Title: 5567495 – Clathrin light chain in Aedes aegypti

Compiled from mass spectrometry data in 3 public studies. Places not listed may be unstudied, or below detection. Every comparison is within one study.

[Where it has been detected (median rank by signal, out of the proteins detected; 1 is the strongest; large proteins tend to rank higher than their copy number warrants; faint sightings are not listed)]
Aag-2 cells | rank 91 of 1400 (1 study)
Aag-2 cells (Aedes aegypti with Chikungunya virus) | rank 92 of 1300 (1 study)
adult female | rank 280 of 450 (1 study)
larva | rank 560 of 860 (1 study)
testis (Aedes aegypti with Wolbachia pipientis) | rank 1500 of 2400 (1 study)